Salmo salar N-acetyltaurine hydrolase (pter) [B5X4Y9]

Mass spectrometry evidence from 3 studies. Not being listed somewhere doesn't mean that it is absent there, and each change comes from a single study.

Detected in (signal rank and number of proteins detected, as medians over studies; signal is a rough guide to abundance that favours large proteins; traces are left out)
• pituitary gland; #260 of 9400 (1 study)
• telencephalon; #630 of 9700 (1 study)
• medulla oblongata; #790 of 9100 (1 study)
• foodcrust; #120 of 190 (1 study)
• cerebellum; #980 of 9300 (1 study)
• optic tectum; #1000 of 9400 (1 study)
• skin mucus; #520 of 860 (1 study)